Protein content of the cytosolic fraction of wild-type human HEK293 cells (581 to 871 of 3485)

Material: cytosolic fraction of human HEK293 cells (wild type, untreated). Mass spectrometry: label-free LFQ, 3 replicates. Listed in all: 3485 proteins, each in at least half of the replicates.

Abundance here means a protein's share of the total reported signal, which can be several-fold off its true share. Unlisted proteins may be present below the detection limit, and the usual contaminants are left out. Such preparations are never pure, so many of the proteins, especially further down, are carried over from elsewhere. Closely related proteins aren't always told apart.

| symbol | protein name | amount (ppm) |
| --- | --- | --- |
| CARM1 | Histone-arginine methyltransferase CARM1 | 280 |
| COPG2 | Coatomer subunit gamma-2 | 280 |
| AP1B1 | AP-1 complex subunit beta-1 | 270 |
| MSH2 | DNA mismatch repair protein Msh2 | 270 |
| KIF11 | Kinesin-like protein KIF11 | 270 |
| SRP68 | Signal recognition particle subunit SRP68 | 270 |
| PBK | Lymphokine-activated killer T-cell-originated protein kinase | 270 |
| MYO6 | Unconventional myosin-VI | 270 |
| KPNA6 | Importin subunit alpha-7 | 270 |
| SUPT6H | Transcription elongation factor SPT6 | 270 |
| UAP1 | UDP-N-acetylhexosamine pyrophosphorylase | 270 |
| CUL2 | Cullin-2 | 270 |
| GAPVD1 | GTPase-activating protein and VPS9 domain-containing protein 1 | 270 |
| EIF6 | Eukaryotic translation initiation factor 6 | 270 |
| TBCB | Tubulin-folding cofactor B | 270 |
| PSMB4 | Proteasome subunit beta type-4 | 260 |
| EIF3H | Eukaryotic translation initiation factor 3 subunit H | 260 |
| XPNPEP1 | Xaa-Pro aminopeptidase 1 | 260 |
| AP3B1 | AP-3 complex subunit beta-1 | 260 |
| POLR2B | DNA-directed RNA polymerase II subunit RPB2 | 260 |
| UBE2K | Ubiquitin-conjugating enzyme E2 K | 260 |
| MPI | Mannose-6-phosphate isomerase | 260 |
| SF3A1 | Splicing factor 3A subunit 1 | 260 |
| AIMP1 | Aminoacyl tRNA synthase complex-interacting multifunctional protein 1 | 260 |
| ACP1 | Low molecular weight phosphotyrosine protein phosphatase | 260 |
| ECPAS | Proteasome adapter and scaffold protein ECM29 | 260 |
| PRPF19 | Pre-mRNA-processing factor 19 | 260 |
| RPL35A | Large ribosomal subunit protein eL33 | 260 |
| MMS19 | MMS19 nucleotide excision repair protein homolog | 260 |
| TBCE | Tubulin-specific chaperone E | 260 |
| CUL4B | Cullin-4B | 260 |
| SUGT1 | Protein SGT1 homolog | 260 |
| RPL28 | Large ribosomal subunit protein eL28 | 260 |
| UBA6 | Ubiquitin-like modifier-activating enzyme 6 | 260 |
| ENAH | Protein enabled homolog | 260 |
| EIF2S2 | Eukaryotic translation initiation factor 2 subunit 2 | 260 |
| IMPDH1 | Inosine-5'-monophosphate dehydrogenase 1 | 250 |
| ALDH1A2 | Retinal dehydrogenase 2 | 250 |
| MSH6 | DNA mismatch repair protein Msh6 | 250 |
| PUS7 | Pseudouridylate synthase 7 homolog | 250 |
| MAPK1 | Mitogen-activated protein kinase 1 | 250 |
| AP3D1 | AP-3 complex subunit delta-1 | 250 |
| BAG6 | Large proline-rich protein BAG6 | 250 |
| FEN1 | Flap endonuclease 1 | 250 |
| PSMB3 | Proteasome subunit beta type-3 | 250 |
| MYBBP1A | Myb-binding protein 1A | 250 |
| S100A11 | Protein S100-A11 | 250 |
| ELOB | Elongin-B | 250 |
| HNRNPA2B1 | Heterogeneous nuclear ribonucleoproteins A2/B1 | 250 |
| MYG1 | MYG1 exonuclease | 250 |
| PAK2 | Serine/threonine-protein kinase PAK 2 | 250 |
| HSPD1 | 60 kDa heat shock protein, mitochondrial | 250 |
| PSMB6 | Proteasome subunit beta type-6 | 250 |
| CIAPIN1 | Anamorsin | 250 |
| SNRPD1 | Small nuclear ribonucleoprotein Sm D1 | 250 |
| ISOC1 | Isochorismatase domain-containing protein 1 | 250 |
| ELP1 | Elongator complex protein 1 | 240 |
| PGLS | 6-phosphogluconolactonase | 240 |
| ATP6V1B2 | V-type proton ATPase subunit B, brain isoform | 240 |
| BTF3L4 | Transcription factor BTF3 homolog 4 | 240 |
| SKP1 | S-phase kinase-associated protein 1 | 240 |
| HYOU1 | Hypoxia up-regulated protein 1 | 240 |
| USP11 | Ubiquitin carboxyl-terminal hydrolase 11 | 240 |
| EIF2B3 | Translation initiation factor eIF2B subunit gamma | 240 |
| RPL19 | Large ribosomal subunit protein eL19 | 240 |
| FUS | RNA-binding protein FUS | 240 |
| RPL31 | Large ribosomal subunit protein eL31 | 240 |
| ILF2 | Interleukin enhancer-binding factor 2 | 240 |
| PYGB | Glycogen phosphorylase, brain form | 240 |
| PSMD8 | 26S proteasome non-ATPase regulatory subunit 8 | 240 |
| UCHL3 | Ubiquitin carboxyl-terminal hydrolase isozyme L3 | 240 |
| PFDN6 | Prefoldin subunit 6 | 240 |
| YWHAG | 14-3-3 protein gamma | 240 |
| LARP1 | La-related protein 1 | 240 |
| USO1 | General vesicular transport factor p115 | 230 |
| SRSF5 | Serine/arginine-rich splicing factor 5 | 230 |
| SRSF7 | Serine/arginine-rich splicing factor 7 | 230 |
| ARL3 | ADP-ribosylation factor-like protein 3 | 230 |
| BCCIP | BRCA2 and CDKN1A-interacting protein | 230 |
| PFDN1 | Prefoldin subunit 1 | 230 |
| RRM2 | Ribonucleoside-diphosphate reductase subunit M2 | 230 |
| ADSL | Adenylosuccinate lyase | 230 |
| AHCYL1 | S-adenosylhomocysteine hydrolase-like protein 1 | 230 |
| SART3 | Spliceosome associated factor 3, U4/U6 recycling protein | 230 |
| RPL36 | Large ribosomal subunit protein eL36 | 230 |
| CLUH | Clustered mitochondria protein homolog | 230 |
| MTREX | Exosome RNA helicase MTR4 | 230 |
| ELOC | Elongin-C | 230 |
| TSN | Translin | 230 |
| SRI | Sorcin | 230 |
| GSTM3 | Glutathione S-transferase Mu 3 | 230 |
| IPO9 | Importin-9 | 230 |
| COPS3 | COP9 signalosome complex subunit 3 | 230 |
| PM20D2 | Xaa-Arg dipeptidase | 220 |
| SF3B2 | Splicing factor 3B subunit 2 | 220 |
| THRAP3 | Thyroid hormone receptor-associated protein 3 | 220 |
| NUP155 | Nuclear pore complex protein Nup155 | 220 |
| BPNT1 | 3'(2'),5'-bisphosphate nucleotidase 1 | 220 |
| GSTP1 | Glutathione S-transferase P | 220 |
| PIN1 | Peptidyl-prolyl cis-trans isomerase NIMA-interacting 1 | 220 |
| NAE1 | NEDD8-activating enzyme E1 regulatory subunit | 220 |
| IPO11 | Importin-11 | 220 |
| UBE2V2 | Ubiquitin-conjugating enzyme E2 variant 2 | 220 |
| AASDHPPT | L-aminoadipate-semialdehyde dehydrogenase-phosphopantetheinyl transferase | 220 |
| HNRNPUL1 | Heterogeneous nuclear ribonucleoprotein U-like protein 1 | 220 |
| CSTB | Cystatin-B | 220 |
| DDX17 | Probable ATP-dependent RNA helicase DDX17 | 220 |
| POLD1 | DNA polymerase delta catalytic subunit | 220 |
| TIPRL | TIP41-like protein | 220 |
| CSK | Tyrosine-protein kinase CSK | 220 |
| CRABP2 | Cellular retinoic acid-binding protein 2 | 220 |
| NEDD8 | Ubiquitin-like protein NEDD8 | 220 |
| SAR1A | Small COPII coat GTPase SAR1A | 220 |
| PSMB7 | Proteasome subunit beta type-7 | 220 |
| PPP2R5D | Serine/threonine-protein phosphatase 2A 56 kDa regulatory subunit delta isoform | 220 |
| BANF1 | Barrier-to-autointegration factor | 220 |
| OGA | Protein O-GlcNAcase | 220 |
| BUB3 | Mitotic checkpoint protein BUB3 | 220 |
| HYPK | Huntingtin-interacting protein K | 220 |
| STK26 | Serine/threonine-protein kinase 26 | 220 |
| DTYMK | Thymidylate kinase | 220 |
| SNRNP70 | U1 small nuclear ribonucleoprotein 70 kDa | 210 |
| TTC1 | Tetratricopeptide repeat protein 1 | 210 |
| DDX6 | Probable ATP-dependent RNA helicase DDX6 | 210 |
| EIF3J | Eukaryotic translation initiation factor 3 subunit J | 210 |
| EIF1 | Eukaryotic translation initiation factor 1 | 210 |
| NAXE | NAD(P)H-hydrate epimerase | 210 |
| GNPDA1 | Glucosamine-6-phosphate deaminase 1 | 210 |
| SAMHD1 | Deoxynucleoside triphosphate triphosphohydrolase SAMHD1 | 210 |
| SERPINB6 | Serpin B6 | 210 |
| UMPS | Uridine 5'-monophosphate synthase | 210 |
| SEC23IP | SEC23-interacting protein | 210 |
| PFKL | ATP-dependent 6-phosphofructokinase, liver type | 210 |
| RPA3 | Replication protein A 14 kDa subunit | 210 |
| API5 | Apoptosis inhibitor 5 | 210 |
| CMBL | Carboxymethylenebutenolidase homolog | 210 |
| CARS1 | Cysteine--tRNA ligase, cytoplasmic | 210 |
| EIF4H | Eukaryotic translation initiation factor 4H | 210 |
| HK2 | Hexokinase-2 | 210 |
| FKBP5 | Peptidyl-prolyl cis-trans isomerase FKBP5 | 210 |
| AGL | Glycogen debranching enzyme | 210 |
| CPNE1 | Copine-1 | 200 |
| EEF1E1 | Eukaryotic translation elongation factor 1 epsilon-1 | 200 |
| MTAP | S-methyl-5'-thioadenosine phosphorylase | 200 |
| CAPNS1 | Calpain small subunit 1 | 200 |
| JPT1 | Jupiter microtubule associated homolog 1 | 200 |
| PSMD4 | 26S proteasome non-ATPase regulatory subunit 4 | 200 |
| ACBD3 | Golgi resident protein GCP60 | 200 |
| SPTBN1 | Spectrin beta chain, non-erythrocytic 1 | 200 |
| CKAP5 | Cytoskeleton-associated protein 5 | 200 |
| CNPY2 | Protein canopy homolog 2 | 200 |
| RRP12 | RRP12-like protein | 200 |
| GET3 | ATPase GET3 | 200 |
| HLCS | Biotin--protein ligase | 200 |
| MYL12A/MYL12B/MYL9 | Myosin regulatory light chain 12A | 200 |
| ITPA | Inosine triphosphate pyrophosphatase | 190 |
| U2AF2 | Splicing factor U2AF 65 kDa subunit | 190 |
| FARSA | Phenylalanine--tRNA ligase alpha subunit | 190 |
| SFPQ | Splicing factor, proline- and glutamine-rich | 190 |
| CUL1 | Cullin-1 | 190 |
| SRP9 | Signal recognition particle 9 kDa protein | 190 |
| CNN3 | Calponin-3 | 190 |
| DYNLL1 | Dynein light chain 1, cytoplasmic | 190 |
| NOP58 | Nucleolar protein 58 | 190 |
| NAP1L4 | Nucleosome assembly protein 1-like 4 | 190 |
| CSNK2A2 | Casein kinase II subunit alpha' | 190 |
| MRTO4 | mRNA turnover protein 4 homolog | 190 |
| RAB11B/RAB11A | Ras-related protein Rab-11B | 190 |
| FARSB | Phenylalanine--tRNA ligase beta subunit | 190 |
| AIP | AH receptor-interacting protein | 190 |
| NOP56 | Nucleolar protein 56 | 190 |
| ACTR2 | Actin-related protein 2 | 190 |
| LRBA | Lipopolysaccharide-responsive and beige-like anchor protein | 190 |
| CAPN1 | Calpain-1 catalytic subunit | 190 |
| METAP2 | Methionine aminopeptidase 2 | 190 |
| RANBP3 | Ran-binding protein 3 | 190 |
| TBCD | Tubulin-specific chaperone D | 190 |
| UBAP2L | Ubiquitin-associated protein 2-like | 190 |
| PAPOLA | Poly(A) polymerase alpha | 190 |
| CSNK2B | Casein kinase II subunit beta | 190 |
| ARMT1 | Damage-control phosphatase ARMT1 | 190 |
| ACTR3 | Actin-related protein 3 | 180 |
| GALK1 | Galactokinase | 180 |
| DPP3 | Dipeptidyl peptidase 3 | 180 |
| CFL2 | Cofilin-2 | 180 |
| DDAH1 | N(G),N(G)-dimethylarginine dimethylaminohydrolase 1 | 180 |
| AK2 | Adenylate kinase 2, mitochondrial | 180 |
| CAPZA2 | F-actin-capping protein subunit alpha-2 | 180 |
| SRP54 | Signal recognition particle subunit SRP54 | 180 |
| DDX5 | Probable ATP-dependent RNA helicase DDX5 | 180 |
| TXNL1 | Thioredoxin-like protein 1 | 180 |
| TSR1 | Pre-rRNA-processing protein TSR1 homolog | 180 |
| VPS29 | Vacuolar protein sorting-associated protein 29 | 180 |
| UNC45A | Protein unc-45 homolog A | 180 |
| OGFOD1 | Prolyl 3-hydroxylase OGFOD1 | 180 |
| FANCI | Fanconi anemia group I protein | 180 |
| MAGOH/MAGOHB | Protein mago nashi homolog | 180 |
| DHFR | Dihydrofolate reductase | 180 |
| SF3A3 | Splicing factor 3A subunit 3 | 180 |
| CNOT1 | CCR4-NOT transcription complex subunit 1 | 170 |
| MARCKS | Myristoylated alanine-rich C-kinase substrate | 170 |
| DFFA | DNA fragmentation factor subunit alpha | 170 |
| DKC1 | H/ACA ribonucleoprotein complex subunit DKC1 | 170 |
| PTPA | Serine/threonine-protein phosphatase 2A activator | 170 |
| PPP4R3A | Serine/threonine-protein phosphatase 4 regulatory subunit 3A | 170 |
| UCHL5 | Ubiquitin carboxyl-terminal hydrolase isozyme L5 | 170 |
| ABRACL | Costars family protein ABRACL | 170 |
| NMT1 | Glycylpeptide N-tetradecanoyltransferase 1 | 170 |
| NCAPD2 | Condensin complex subunit 1 | 170 |
| LIG1 | DNA ligase 1 | 170 |
| ENSA | Alpha-endosulfine | 170 |
| BCAT1 | Branched-chain-amino-acid aminotransferase, cytosolic | 170 |
| LSM2 | U6 snRNA-associated Sm-like protein LSm2 | 170 |
| UCK2 | Uridine-cytidine kinase 2 | 170 |
| USP15 | Ubiquitin carboxyl-terminal hydrolase 15 | 170 |
| BZW1 | eIF5-mimic protein 2 | 170 |
| CHERP | Calcium homeostasis endoplasmic reticulum protein | 170 |
| BLVRB | Flavin reductase (NADPH) | 170 |
| TELO2 | Telomere length regulation protein TEL2 homolog | 170 |
| SMC2 | Structural maintenance of chromosomes protein 2 | 170 |
| ATOX1 | Copper transport protein ATOX1 | 170 |
| NPM3 | Nucleoplasmin-3 | 170 |
| MRI1 | Methylthioribose-1-phosphate isomerase | 170 |
| CLTA | Clathrin light chain A | 170 |
| EIF4G2 | Eukaryotic translation initiation factor 4 gamma 2 | 170 |
| RAB3GAP2 | Rab3 GTPase-activating protein non-catalytic subunit | 170 |
| PTPN11 | Tyrosine-protein phosphatase non-receptor type 11 | 170 |
| RAB1B/RAB1C | Ras-related protein Rab-1B | 160 |
| EIF2A | Eukaryotic translation initiation factor 2A | 160 |
| PDCD4 | Programmed cell death protein 4 | 160 |
| ACO1 | Cytoplasmic aconitate hydratase | 160 |
| PPID | Peptidyl-prolyl cis-trans isomerase D | 160 |
| HECTD1 | E3 ubiquitin-protein ligase HECTD1 | 160 |
| NT5DC1 | 5'-nucleotidase domain-containing protein 1 | 160 |
| COPS5 | COP9 signalosome complex subunit 5 | 160 |
| PHF6 | PHD finger protein 6 | 160 |
| PAIP1 | Polyadenylate-binding protein-interacting protein 1 | 160 |
| DDX21 | Nucleolar RNA helicase 2 | 160 |
| DBN1 | Drebrin | 160 |
| PDCD6 | Programmed cell death protein 6 | 160 |
| SEC31A | Protein transport protein Sec31A | 160 |
| TRMT1 | tRNA (guanine(26)-N(2))-dimethyltransferase | 160 |
| TES | Testin | 160 |
| DRG2 | Developmentally-regulated GTP-binding protein 2 | 160 |
| METAP1 | Methionine aminopeptidase 1 | 160 |
| DPYSL3 | Dihydropyrimidinase-related protein 3 | 160 |
| LRRC40 | Leucine-rich repeat-containing protein 40 | 160 |
| NCBP1 | Nuclear cap-binding protein subunit 1 | 160 |
| ANXA7 | Annexin A7 | 160 |
| UBE2I | SUMO-conjugating enzyme UBC9 | 160 |
| RBM39 | RNA-binding protein 39 | 150 |
| BYSL | Bystin | 150 |
| U2AF1/U2AF1L4 | Splicing factor U2AF 35 kDa subunit | 150 |
| AK1 | Adenylate kinase isoenzyme 1 | 150 |
| EIF2B2 | Translation initiation factor eIF2B subunit beta | 150 |
| RTRAF | RNA transcription, translation and transport factor protein | 150 |
| UBE2D2 | Ubiquitin-conjugating enzyme E2 D2 | 150 |
| SNRPE | Small nuclear ribonucleoprotein E | 150 |
| TWF2 | Twinfilin-2 | 150 |
| NAA25 | N-alpha-acetyltransferase 25, NatB auxiliary subunit | 150 |
| CBX5 | Chromobox protein homolog 5 | 150 |
| HDGFL2 | Hepatoma-derived growth factor-related protein 2 | 150 |
| CTR9 | RNA polymerase-associated protein CTR9 homolog | 150 |
| PSPH | Phosphoserine phosphatase | 150 |
| MCTS1 | Malignant T-cell-amplified sequence 1 | 150 |
| PSMD10 | 26S proteasome non-ATPase regulatory subunit 10 | 150 |
| FAF1 | FAS-associated factor 1 | 150 |
| DNAJA2 | DnaJ homolog subfamily A member 2 | 150 |
| ADI1 | Acireductone dioxygenase | 150 |
| SEPTIN2 | Septin-2 | 150 |
| RAB3GAP1 | Rab3 GTPase-activating protein catalytic subunit | 150 |
| AKAP12 | A-kinase anchor protein 12 | 150 |
| ARF4 | ADP-ribosylation factor 4 | 150 |
| PSME2 | Proteasome activator complex subunit 2 | 150 |
| PHPT1 | 14 kDa phosphohistidine phosphatase | 150 |
| PRPSAP2 | Phosphoribosyl pyrophosphate synthase-associated protein 2 | 140 |
| SNU13 | NHP2-like protein 1 | 140 |
| DCXR | L-xylulose reductase | 140 |
| ANXA11 | Annexin A11 | 140 |
| NUP133 | Nuclear pore complex protein Nup133 | 140 |
| CASP3 | Caspase-3 | 140 |
| MAP2K2 | Dual specificity mitogen-activated protein kinase kinase 2 | 140 |
| COASY | Bifunctional coenzyme A synthase | 140 |
| AIMP2 | Aminoacyl tRNA synthase complex-interacting multifunctional protein 2 | 140 |
| NUDT21 | Cleavage and polyadenylation specificity factor subunit 5 | 140 |
| SNRPA1 | U2 small nuclear ribonucleoprotein A' | 140 |
| GNL1 | Guanine nucleotide-binding protein-like 1 | 140 |
| ARMC6 | Armadillo repeat-containing protein 6 | 140 |
| HDDC2 | 5'-deoxynucleotidase HDDC2 | 140 |
| CBX1 | Chromobox protein homolog 1 | 140 |
| NONO | Non-POU domain-containing octamer-binding protein | 140 |